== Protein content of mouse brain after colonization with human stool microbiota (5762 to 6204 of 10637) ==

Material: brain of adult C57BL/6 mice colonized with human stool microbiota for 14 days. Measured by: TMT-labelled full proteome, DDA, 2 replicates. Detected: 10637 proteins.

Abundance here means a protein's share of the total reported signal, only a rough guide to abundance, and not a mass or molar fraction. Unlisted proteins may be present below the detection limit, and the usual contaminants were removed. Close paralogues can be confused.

rank,symbol,description,abundance (ppm)
5762,Glrb,Glycine receptor subunit beta,12
5763,Esrp2,Epithelial splicing regulatory protein 2,12
5764,Mup17,Major urinary protein 17,12
5765,Cd38,ADP-ribosyl cyclase/cyclic ADP-ribose hydrolase 1,12
5766,Mettl13,eEF1A lysine and N-terminal methyltransferase,12
5767,Pecam1,Platelet endothelial cell adhesion molecule,12
5768,Cd9,CD9 antigen,12
5769,Plekhm2,Pleckstrin homology domain-containing family M member 2,12
5770,Brd3os,"Bromodomain-containing 3, opposite strand",12
5771,Dusp23,Dual specificity protein phosphatase 23,12
5772,Sowahc,Ankyrin repeat domain-containing protein SOWAHC,12
5773,Gabra6,Gamma-aminobutyric acid receptor subunit alpha-6,12
5774,Slc25a32,Solute carrier family 25 member 32,12
5775,Smc5,Structural maintenance of chromosomes protein 5,12
5776,Pdcd2,Programmed cell death protein 2,12
5777,Mon1a,Vacuolar fusion protein MON1 homolog A,12
5778,Wdfy2,WD repeat and FYVE domain-containing protein 2,12
5779,Brpf1,Peregrin,12
5780,Ptdss1,Phosphatidylserine synthase 1,12
5781,Orm1,Alpha-1-acid glycoprotein 1,12
5782,Icmt,Protein-S-isoprenylcysteine O-methyltransferase,12
5783,Dis3l,DIS3-like exonuclease 1,12
5784,Zmynd11,Zinc finger MYND domain-containing protein 11,12
5785,Sdf2l1,Stromal cell-derived factor 2-like protein 1,12
5786,Snrpc,U1 small nuclear ribonucleoprotein C,12
5787,Flrt1,Leucine-rich repeat transmembrane protein FLRT1,12
5788,Fdx2,"Ferredoxin-2, mitochondrial",12
5789,Trim33,E3 ubiquitin-protein ligase TRIM33,12
5790,Pja2,E3 ubiquitin-protein ligase Praja-2,12
5791,Npr2,Atrial natriuretic peptide receptor 2,12
5792,Pom121,Nuclear envelope pore membrane protein POM 121,12
5793,Pank2,"Pantothenate kinase 2, mitochondrial",12
5794,Pianp,PILR alpha-associated neural protein,12
5795,Nudt18,8-oxo-dGDP phosphatase NUDT18,12
5796,Asb13,Ankyrin repeat and SOCS box protein 13,12
5797,Itga7,Integrin alpha-7,12
5798,Ppic,Peptidyl-prolyl cis-trans isomerase C,12
5799,Phf14,PHD finger protein 14,12
5800,Atp11b,Phospholipid-transporting ATPase IF,12
5801,Otud7a,OTU domain-containing protein 7A,12
5802,Lsp1,Lymphocyte-specific protein 1,12
5803,Ebp,"3-beta-hydroxysteroid-Delta(8),Delta(7)-isomerase",12
5804,Lrrtm2,Leucine-rich repeat transmembrane neuronal protein 2,12
5805,Slc7a2,Cationic amino acid transporter 2,12
5806,Plcg2,"1-phosphatidylinositol 4,5-bisphosphate phosphodiesterase gamma-2",12
5807,Toe1,Target of EGR1 protein 1,12
5808,Pde9a,"High affinity cGMP-specific 3',5'-cyclic phosphodiesterase 9A",12
5809,Ints8,Integrator complex subunit 8,12
5810,Eef1akmt1,EEF1A lysine methyltransferase 1,12
5811,Vps9d1,VPS9 domain-containing protein 1,12
5812,Arl8b,ADP-ribosylation factor-like protein 8B,12
5813,Cwc27,Spliceosome-associated protein CWC27 homolog,12
5814,Dkk3,Dickkopf-related protein 3,12
5815,Ptpdc1,Protein tyrosine phosphatase domain-containing protein 1,12
5816,Mtmr4,"Phosphatidylinositol-3,5-bisphosphate 3-phosphatase MTMR4",12
5817,Sytl2,Synaptotagmin-like protein 2,12
5818,Aaas,Aladin,12
5819,Atp9b,Probable phospholipid-transporting ATPase IIB,12
5820,C2,Complement C2,12
5821,Arrb2,Beta-arrestin-2,12
5822,Csnk1g2,Casein kinase I isoform gamma-2,12
5823,Rab13,Ras-related protein Rab-13,12
5824,Hhatl,Protein-cysteine N-palmitoyltransferase HHAT-like protein,12
5825,Mtif3,"Translation initiation factor IF-3, mitochondrial",12
5826,Rab3b,Ras-related protein Rab-3B,12
5827,Cnst,Consortin,12
5828,Nenf,Neudesin,12
5829,Ip6k1,Inositol hexakisphosphate kinase 1,12
5830,Retreg2,Reticulophagy regulator 2,12
5831,Ppil3,Peptidyl-prolyl cis-trans isomerase-like 3,12
5832,Man2b2,Epididymis-specific alpha-mannosidase,12
5833,Gfus,GDP-L-fucose synthase,12
5834,Pla2g15,Lysosomal phospholipase A and acyltransferase,12
5835,Dhps,Deoxyhypusine synthase,12
5836,Dhrs13,Dehydrogenase/reductase SDR family member 13,12
5837,Vma22,Vacuolar ATPase assembly protein VMA22,12
5838,Mto1,"5-taurinomethyluridine-[tRNA] synthase subunit MTO1, mitochondrial",12
5839,Dcc,Netrin receptor DCC,12
5840,Bcl7a,B-cell CLL/lymphoma 7 protein family member A,12
5841,Eepd1,Endonuclease/exonuclease/phosphatase family domain-containing protein 1,12
5842,Lgals3,Galectin-3,12
5843,Pxmp2,Peroxisomal membrane protein 2,12
5844,Cnksr3,Connector enhancer of kinase suppressor of ras 3,12
5845,Max,Protein max,12
5846,Mettl16,RNA N(6)-adenosine-methyltransferase METTL16,12
5847,Eif4e2,Eukaryotic translation initiation factor 4E type 2,12
5848,F5,Coagulation factor V,12
5849,Zeb2,Zinc finger E-box-binding homeobox 2,12
5850,Lrfn1,Leucine-rich repeat and fibronectin type III domain-containing protein 1,12
5851,Prpf40b,Pre-mRNA-processing factor 40 homolog B,12
5852,Fastkd2,"FAST kinase domain-containing protein 2, mitochondrial",12
5853,Ube2g1,Ubiquitin-conjugating enzyme E2 G1,12
5854,Pctp,Phosphatidylcholine transfer protein,12
5855,Nmnat1,Nicotinamide/nicotinic acid mononucleotide adenylyltransferase 1,12
5856,Ppp2r3a,3222402P14Rik protein,12
5857,Grb14,Growth factor receptor-bound protein 14,12
5858,Lpl,Lipoprotein lipase,12
5859,Lratd2,LRAT domain-containing 1,12
5860,Ift22,Intraflagellar transport protein 22 homolog,12
5861,Ino80,Chromatin-remodeling ATPase INO80,12
5862,Mid1ip1,Mid1-interacting protein 1,12
5863,Irs1,Insulin receptor substrate 1,12
5864,Uevld,Ubiquitin-conjugating enzyme E2 variant 3,12
5865,Evi2a,Protein EVI2A,12
5866,Ptcd1,"Pentatricopeptide repeat-containing protein 1, mitochondrial",12
5867,Nol6,Nucleolar protein 6,12
5868,Tmsb15b1,Thymosin beta,12
5869,Gdap2,Ganglioside-induced differentiation-associated protein 2,12
5870,Trappc2l,Trafficking protein particle complex subunit 2-like protein,12
5871,Cmc1,COX assembly mitochondrial protein homolog,12
5872,Snupn,Snurportin-1,12
5873,Rfc1,Replication factor C subunit 1,12
5874,Tmem94,Transmembrane protein 94,12
5875,Ostf1,Osteoclast-stimulating factor 1,12
5876,F11r,Junctional adhesion molecule A,12
5877,Afap1,Actin filament-associated protein 1,12
5878,Kdm2a,Lysine-specific demethylase 2A,12
5879,Zng1,Zinc-regulated GTPase metalloprotein activator 1,12
5880,Q9D937,Uncharacterized protein C11orf98 homolog,12
5881,Tm9sf1,Transmembrane 9 superfamily member 1,12
5882,Msl1,Male-specific lethal 1 homolog,12
5883,Gtpbp10,GTP-binding protein 10,12
5884,Nat8f5,Probable N-acetyltransferase family 8 member 5,12
5885,Glipr2,Golgi-associated plant pathogenesis-related protein 1,12
5886,Rapgef6,Rap guanine nucleotide exchange factor (GEF) 6,12
5887,Sorcs3,VPS10 domain-containing receptor SorCS3,12
5888,Limd1,LIM domain-containing protein 1,12
5889,Wdr5,WD repeat-containing protein 5,12
5890,Ttc5,Tetratricopeptide repeat protein 5,12
5891,Rbl2,Retinoblastoma-like protein 2,12
5892,Mgrn1,E3 ubiquitin-protein ligase MGRN1,12
5893,Yes1,Tyrosine-protein kinase Yes,12
5894,Spin1,Spindlin-1,12
5895,Golph3l,Golgi phosphoprotein 3-like,12
5896,Mrpl40,Large ribosomal subunit protein mL40,12
5897,Ift172,Intraflagellar transport protein 172 homolog,12
5898,Plekhg3,Pleckstrin homology domain-containing family G member 3,12
5899,Ctnna3,Catenin alpha-3,11
5900,Pxk,PX domain-containing protein kinase-like protein,11
5901,Slc15a4,Solute carrier family 15 member 4,11
5902,Sdcbp,Syntenin-1,11
5903,Pggt1b,Geranylgeranyl transferase type-1 subunit beta,11
5904,Scaf4,SR-related and CTD-associated factor 4,11
5905,Ppil4,Peptidyl-prolyl cis-trans isomerase-like 4,11
5906,Elmo3,Engulfment and cell motility protein 3,11
5907,Dnajc1,DnaJ homolog subfamily C member 1,11
5908,Brd7,Bromodomain-containing protein 7,11
5909,Pdcl3,Phosducin-like protein 3,11
5910,Edem3,ER degradation-enhancing alpha-mannosidase-like protein 3,11
5911,Naaa,N-acylethanolamine-hydrolyzing acid amidase,11
5912,Pgm5,Phosphoglucomutase-like protein 5,11
5913,Rab17,Ras-related protein Rab-17,11
5914,Zdhhc20,Palmitoyltransferase ZDHHC20,11
5915,Bbs9,Protein PTHB1,11
5916,Ccnh,Cyclin-H,11
5917,Uros,Uroporphyrinogen-III synthase,11
5918,Acsm4,"Acyl-coenzyme A synthetase ACSM4, mitochondrial",11
5919,Il6st,Interleukin-6 receptor subunit beta,11
5920,Arhgap6,Rho GTPase-activating protein 6,11
5921,Pex11b,Peroxisomal membrane protein 11B,11
5922,Kptn,KICSTOR complex protein kaptin,11
5923,Dzip3,E3 ubiquitin-protein ligase DZIP3,11
5924,Lias,"Lipoyl synthase, mitochondrial",11
5925,Parp10,Protein mono-ADP-ribosyltransferase PARP10,11
5926,Ighmbp2,DNA-binding protein SMUBP-2,11
5927,Ift70b,Intraflagellar transport protein 70B,11
5928,Lsm12,Protein LSM12,11
5929,Gtf2a2,Transcription initiation factor IIA subunit 2,11
5930,Crppa,D-ribitol-5-phosphate cytidylyltransferase,11
5931,Camk2n2,Calcium/calmodulin-dependent protein kinase II inhibitor 2,11
5932,Smc4,Structural maintenance of chromosomes protein 4,11
5933,Wdr77,Methylosome protein WDR77,11
5934,Kcna6,Potassium voltage-gated channel subfamily A member 6,11
5935,Serinc1,Serine incorporator 1,11
5936,Wdr55,WD repeat-containing protein 55,11
5937,Q91Z58,Uncharacterized protein C6orf132 homolog,11
5938,Sfxn2,Sideroflexin-2,11
5939,Jak2,Tyrosine-protein kinase JAK2,11
5940,Rif1,Telomere-associated protein RIF1,11
5941,Tap2,Antigen peptide transporter 2,11
5942,Tyw1,S-adenosyl-L-methionine-dependent tRNA 4-demethylwyosine synthase TYW1,11
5943,Epha6,Ephrin type-A receptor 6,11
5944,Dhdds,Dehydrodolichyl diphosphate synthase complex subunit Dhdds,11
5945,Cnot4,CCR4-NOT transcription complex subunit 4,11
5946,Gtf2e2,General transcription factor IIE subunit 2,11
5947,Ift122,Intraflagellar transport protein 122 homolog,11
5948,Tmem38a,Trimeric intracellular cation channel type A,11
5949,Nsd3,Histone-lysine N-methyltransferase NSD3,11
5950,Atp6ap2,Renin receptor,11
5951,Ccdc50,Coiled-coil domain-containing protein 50,11
5952,Rasgrp1,RAS guanyl-releasing protein 1,11
5953,Atg14,Beclin 1-associated autophagy-related key regulator,11
5954,Pop1,"Processing of 1, ribonuclease P/MRP family, (S. cerevisiae)",11
5955,Fbxl18,F-box and leucine-rich repeat protein 18,11
5956,Med23,Mediator of RNA polymerase II transcription subunit 23,11
5957,Masp1,Mannan-binding lectin serine protease 1,11
5958,Bcl11b,B-cell lymphoma/leukemia 11B,11
5959,Ankrd27,Ankyrin repeat domain-containing protein 27,11
5960,Fam76a,Protein FAM76A,11
5961,Eif2ak2,"Interferon-induced, double-stranded RNA-activated protein kinase",11
5962,Tdrp,Testis development-related protein,11
5963,Isg15,Ubiquitin-like protein ISG15,11
5964,Igsf1,Immunoglobulin superfamily member 1,11
5965,Nup43,Nucleoporin Nup43,11
5966,Aldh1a2,Retinal dehydrogenase 2,11
5967,Dtd2,D-aminoacyl-tRNA deacylase 2,11
5968,Tgtp2,T-cell-specific guanine nucleotide triphosphate-binding protein 2,11
5969,Myh1,Myosin-1,11
5970,Ssbp1,"Single-stranded DNA-binding protein, mitochondrial",11
5971,Dnajc21,DnaJ homolog subfamily C member 21,11
5972,Cep131,Centrosomal protein of 131 kDa,11
5973,Actr8,Actin-related protein 8,11
5974,Efnb1,Ephrin-B1,11
5975,Ints5,Integrator complex subunit 5,11
5976,Irf2bp1,Interferon regulatory factor 2-binding protein 1,11
5977,Chpt1,Cholinephosphotransferase 1,11
5978,Sipa1l2,Signal-induced proliferation-associated 1-like protein 2,11
5979,Ints7,Integrator complex subunit 7,11
5980,Lsg1,Large subunit GTPase 1 homolog,11
5981,Stn1,CST complex subunit STN1,11
5982,Lhpp,Phospholysine phosphohistidine inorganic pyrophosphate phosphatase,11
5983,Tcirg1,V-type proton ATPase subunit a,11
5984,Cyp4x1,Cytochrome P450 4X1,11
5985,Abhd2,Monoacylglycerol lipase ABHD2,11
5986,Bin3,Bridging integrator 3,11
5987,Helb,DNA helicase B,11
5988,Unc5c,Netrin receptor UNC5C,11
5989,Custos,Protein CUSTOS,11
5990,Serf2,Small EDRK-rich factor 2,11
5991,Cd99l2,CD99 antigen-like protein 2,11
5992,Gng8,Guanine nucleotide-binding protein G(I)/G(S)/G(O) subunit gamma-8,11
5993,Sh3bp2,SH3 domain-binding protein 2,11
5994,Phactr3,Phosphatase and actin regulator 3,11
5995,Ndufaf6,"NADH dehydrogenase (ubiquinone) complex I, assembly factor 6",11
5996,Cr1l,Complement component receptor 1-like protein,11
5997,Oma1,"Metalloendopeptidase OMA1, mitochondrial",11
5998,Plxdc2,Plexin domain-containing protein 2,11
5999,Fkbpl,FK506-binding protein-like,11
6000,Utp18,U3 small nucleolar RNA-associated protein 18 homolog,11
6001,Cdkal1,Threonylcarbamoyladenosine tRNA methylthiotransferase,11
6002,Pcdhgc5,Pcdhgc5 protein,11
6003,Nat2,Arylamine N-acetyltransferase 2,11
6004,Klk1,Kallikrein-1,11
6005,Mtrf1l,"Peptide chain release factor 1-like, mitochondrial",11
6006,Tmem47,Transmembrane protein 47,11
6007,Nhs,NHS actin-remodeling regulator,11
6008,Mtcl2,Microtubule cross-linking factor 2,11
6009,Ntn4,Netrin-4,11
6010,Znf385b,Zinc finger protein 385B,11
6011,Dym,Dymeclin,11
6012,Chrm1,Muscarinic acetylcholine receptor M1,11
6013,Plppr2,Phospholipid phosphatase-related protein type 2,11
6014,Bod1,Biorientation of chromosomes in cell division protein 1,11
6015,Selenoh,Selenoprotein H,11
6016,Nav3,Neuron navigator 3,11
6017,Tbl1x,F-box-like/WD repeat-containing protein TBL1X,11
6018,Tbc1d22a,TBC1 domain family member 22A,11
6019,Sh3bp4,SH3 domain-binding protein 4,11
6020,Bloc1s1,Biogenesis of lysosome-related organelles complex 1 subunit 1,11
6021,Mkln1,Muskelin,11
6022,Galnt7,N-acetylgalactosaminyltransferase 7,11
6023,Urgcp,Up-regulator of cell proliferation,11
6024,Lims2,LIM and senescent cell antigen-like-containing domain protein 2,11
6025,Sanbr,SANT and BTB domain regulator of class switch recombination,11
6026,Scap,Sterol regulatory element-binding protein cleavage-activating protein,11
6027,Gimap8,GTPase IMAP family member 8,11
6028,Nat14,Probable N-acetyltransferase 14,11
6029,Kcnq3,Potassium voltage-gated channel subfamily KQT member 3,11
6030,Srek1,Splicing regulatory glutamine/lysine-rich protein 1,11
6031,Tjp3,Tight junction protein ZO-3,11
6032,Clcn4,H(+)/Cl(-) exchange transporter 4,11
6033,Polr3e,DNA-directed RNA polymerase III subunit RPC5,11
6034,Dock6,Dedicator of cytokinesis protein 6,11
6035,Dennd3,DENN domain-containing protein 3,11
6036,C1qtnf4,Complement C1q tumor necrosis factor-related protein 4,11
6037,Kri1,Protein KRI1 homolog,11
6038,Slc5a3,Sodium/myo-inositol cotransporter,11
6039,Clip4,CAP-Gly domain-containing linker protein 4,11
6040,Rxra,Retinoic acid receptor RXR-alpha,11
6041,Rfx1,MHC class II regulatory factor RFX1,11
6042,Kl,Klotho,11
6043,Itga5,Integrin alpha-5,11
6044,Wdr36,WD repeat domain 36,11
6045,Pomgnt2,"Protein O-linked-mannose beta-1,4-N-acetylglucosaminyltransferase 2",11
6046,Mre11,Double-strand break repair protein MRE11,11
6047,Cnot11,CCR4-NOT transcription complex subunit 11,11
6048,Shroom1,Protein Shroom1,11
6049,Prorp,Mitochondrial ribonuclease P catalytic subunit,11
6050,Q91WD4,UPF0415 protein C7orf25 homolog,11
6051,Med22,Mediator of RNA polymerase II transcription subunit 22,11
6052,Kcnip2,A-type potassium channel modulatory protein KCNIP2,11
6053,Utp15,U3 small nucleolar RNA-associated protein 15 homolog,11
6054,Nrp2,Neuropilin-2,11
6055,Afmid,Kynurenine formamidase,11
6056,Gabpa,GA-binding protein alpha chain,11
6057,Gjb1,Gap junction beta-1 protein,11
6058,Rnf167,E3 ubiquitin-protein ligase RNF167,11
6059,Usp35,Ubiquitin-specific peptidase 35,11
6060,Cox7a1,"Cytochrome c oxidase subunit 7A1, mitochondrial",11
6061,Sts,Steryl-sulfatase,11
6062,Nek4,Serine/threonine-protein kinase Nek4,11
6063,Srebf1,Sterol regulatory element-binding protein 1,11
6064,Gsta1,Glutathione S-transferase A1,11
6065,Cggbp1,CGG triplet repeat-binding protein 1,11
6066,Zcchc17,Zinc finger CCHC domain-containing protein 17,11
6067,Nfkb1,Nuclear factor NF-kappa-B p105 subunit,11
6068,Ncoa2,Nuclear receptor coactivator 2,11
6069,Wdr6,tRNA (34-2'-O)-methyltransferase regulator WDR6,11
6070,Tnks,Poly [ADP-ribose] polymerase tankyrase-1,11
6071,Ogn,Mimecan,11
6072,Ash2l,Set1/Ash2 histone methyltransferase complex subunit ASH2,11
6073,Gnpnat1,Glucosamine 6-phosphate N-acetyltransferase,11
6074,Ighg2b,Immunoglobulin heavy constant gamma 2B,11
6075,Atp5mj,"ATP synthase F(0) complex subunit j, mitochondrial",11
6076,Rgs12,Regulator of G-protein signaling 12,11
6077,Hsd17b7,3-keto-steroid reductase/17-beta-hydroxysteroid dehydrogenase 7,11
6078,Mef2d,Myocyte-specific enhancer factor 2D,11
6079,Slc39a11,Zinc transporter ZIP11,11
6080,Plekhb1,Pleckstrin homology domain-containing family B member 1,11
6081,Ube2l6,Ubiquitin/ISG15-conjugating enzyme E2 L6,11
6082,Senp3,Sentrin-specific protease 3,11
6083,Alkbh5,RNA demethylase ALKBH5,10
6084,Tmem68,DGAT1/2-independent enzyme synthesizing storage lipids,10
6085,Men1,Menin,10
6086,Get4,Golgi to ER traffic protein 4 homolog,10
6087,Lpcat3,Lysophospholipid acyltransferase 5,10
6088,Chat,Choline O-acetyltransferase,10
6089,Ctsf,Cathepsin F,10
6090,Ctnnal1,Alpha-catulin,10
6091,Pdlim2,PDZ and LIM domain protein 2,10
6092,Mgat2,"Alpha-1,6-mannosyl-glycoprotein 2-beta-N-acetylglucosaminyltransferase",10
6093,Mcm6,DNA replication licensing factor MCM6,10
6094,Cul9,Cullin-9,10
6095,Slc37a4,"Solute carrier family 37 (glucose-6-phosphate transporter), member 4",10
6096,Ephb3,Ephrin type-B receptor 3,10
6097,Ddx56,Probable ATP-dependent RNA helicase DDX56,10
6098,Tap1,Antigen peptide transporter 1,10
6099,Cactin,Splicing factor Cactin,10
6100,Fndc3b,Fibronectin type III domain-containing protein 3B,10
6101,Mettl22,Methyltransferase-like protein 22,10
6102,Rfesd,Rieske domain-containing protein,10
6103,Mob3b,MOB kinase activator 3B,10
6104,Nelfe,Negative elongation factor E,10
6105,Ighv1-62-2,Immunoglobulin heavy variable 1-62-2,10
6106,Dalrd3,DALR anticodon-binding domain-containing protein 3,10
6107,Tmem181a,Transmembrane protein 181A,10
6108,Ogfod1,Prolyl 3-hydroxylase OGFOD1,10
6109,Pfdn4,Prefoldin subunit 4,10
6110,Zfyve19,Abscission/NoCut checkpoint regulator,10
6111,Mrpl27,Large ribosomal subunit protein bL27m,10
6112,Vps26c,Vacuolar protein sorting-associated protein 26C,10
6113,Myo15b,Myosin XVB,10
6114,Nol9,Polynucleotide 5'-hydroxyl-kinase NOL9,10
6115,Ctu2,Cytoplasmic tRNA 2-thiolation protein 2,10
6116,Mrps17,Small ribosomal subunit protein uS17m,10
6117,Slitrk4,SLIT and NTRK-like protein 4,10
6118,Q80X32,UPF0461 protein C5orf24 homolog,10
6119,Stx2,Syntaxin-2,10
6120,Rybp,RING1 and YY1-binding protein,10
6121,Smyd3,Histone-lysine N-methyltransferase SMYD3,10
6122,Tmem9,Proton-transporting V-type ATPase complex assembly regulator TMEM9,10
6123,Rcan2,Calcipressin-2,10
6124,Mrpl48,Large ribosomal subunit protein mL48,10
6125,Fbxo3,F-box only protein 3,10
6126,Napepld,N-acyl-phosphatidylethanolamine-hydrolyzing phospholipase D,10
6127,Nosip,Nitric oxide synthase-interacting protein,10
6128,Fam151b,Protein FAM151B,10
6129,Grcc10,Protein C10,10
6130,Cyth3,Cytohesin-3,10
6131,Rbm42,RNA-binding protein 42,10
6132,Nsun6,tRNA (cytosine(72)-C(5))-methyltransferase NSUN6,10
6133,Mcmbp,Mini-chromosome maintenance complex-binding protein,10
6134,Sult1c2,Sulfotransferase 1C2,10
6135,Wipf1,WAS/WASL-interacting protein family member 1,10
6136,Med16,Mediator of RNA polymerase II transcription subunit 16,10
6137,Dvl3,Segment polarity protein dishevelled homolog DVL-3,10
6138,Shf,SH2 domain-containing adapter protein F,10
6139,Cdk19,Cyclin-dependent kinase 19,10
6140,Tprn,Taperin,10
6141,Helz,Probable helicase with zinc finger domain,10
6142,Tamalin,General receptor for phosphoinositides 1-associated scaffold protein,10
6143,Prorsd1,Prolyl-tRNA synthetase associated domain-containing protein 1,10
6144,Ssu72,RNA polymerase II subunit A C-terminal domain phosphatase SSU72,10
6145,Dcaf13,DDB1- and CUL4-associated factor 13,10
6146,Alkbh8,tRNA (carboxymethyluridine(34)-5-O)-methyltransferase ALKBH8,10
6147,Sgk2,Serine/threonine-protein kinase Sgk2,10
6148,Tmem119,Transmembrane protein 119,10
6149,Ube2e3,Ubiquitin-conjugating enzyme E2 E3,10
6150,Kcnj6,G protein-activated inward rectifier potassium channel 2,10
6151,Fgf1,Fibroblast growth factor 1,10
6152,Znf281,Zinc finger protein 281,10
6153,Map3k2,Mitogen-activated protein kinase kinase kinase 2,10
6154,Yap1,Transcriptional coactivator YAP1,10
6155,Rgs8,Regulator of G-protein signaling 8,10
6156,Slc13a5,Na(+)/citrate cotransporter,10
6157,Casc3,Protein CASC3,10
6158,Gbp6,Guanylate-binding protein 6,10
6159,Mrpl50,Large ribosomal subunit protein mL50,10
6160,Atf1,Cyclic AMP-dependent transcription factor ATF-1,10
6161,Jpt2,Jupiter microtubule associated homolog 2,10
6162,Gng10,Guanine nucleotide-binding protein G(I)/G(S)/G(O) subunit gamma-10,10
6163,Eif4ebp2,Eukaryotic translation initiation factor 4E-binding protein 2,10
6164,Mpdu1,Mannose-P-dolichol utilization defect 1 protein,10
6165,Atxn3,Ataxin-3,10
6166,Fbxl15,F-box/LRR-repeat protein 15,10
6167,Kat8,Histone acetyltransferase KAT8,10
6168,Btbd2,BTB (POZ) domain-containing 2,10
6169,Arel1,Apoptosis-resistant E3 ubiquitin protein ligase 1,10
6170,Cnih2,Protein cornichon homolog 2,10
6171,Galnt1,Polypeptide N-acetylgalactosaminyltransferase 1,10
6172,Usp33,Ubiquitin carboxyl-terminal hydrolase 33,10
6173,Nudt16,U8 snoRNA-decapping enzyme,10
6174,Nr2c2,Nuclear receptor subfamily 2 group C member 2,10
6175,Eif2s3y,"Eukaryotic translation initiation factor 2 subunit 3, Y-linked",10
6176,Asah2,Neutral ceramidase,10
6177,Ap5m1,AP-5 complex subunit mu-1,10
6178,Tmeff2,Tomoregulin-2,10
6179,Parvb,Beta-parvin,10
6180,Lipt1,"Lipoyl amidotransferase LIPT1, mitochondrial",10
6181,Cox17,Cytochrome c oxidase copper chaperone,10
6182,Kcnc2,Voltage-gated potassium channel KCNC2,10
6183,Zc3hc1,Zinc finger C3HC-type protein 1,10
6184,Ing4,Inhibitor of growth protein 4,10
6185,Pdpn,Podoplanin,10
6186,Gpr107,Protein GPR107,10
6187,Pus10,tRNA pseudouridine synthase Pus10,10
6188,Srcap,Snf2-related CREBBP activator protein,10
6189,Irf6,Interferon regulatory factor 6,10
6190,Rapgefl1,Rap guanine nucleotide exchange factor-like 1,10
6191,Cdk5r1,Cyclin-dependent kinase 5 activator 1,10
6192,Gan,Gigaxonin,10
6193,Cx3cl1,Fractalkine,10
6194,Fam217b,"Family with sequence similarity 217, member B",10
6195,Zfp91,E3 ubiquitin-protein ligase ZFP91,10
6196,Ring1,E3 ubiquitin-protein ligase RING1,10
6197,Arhgap27,Rho GTPase-activating protein 27,10
6198,Ccdc85b,Coiled-coil domain-containing protein 85B,9.9
6199,Mapk14,Mitogen-activated protein kinase 14,9.9
6200,Atp6v0a2,V-type proton ATPase 116 kDa subunit a 2,9.9
6201,Spg21,Maspardin,9.9
6202,Cxxc1,CXXC-type zinc finger protein 1,9.9
6203,Tmem38b,Trimeric intracellular cation channel type B,9.9
6204,Fbxo30,F-box only protein 30,9.9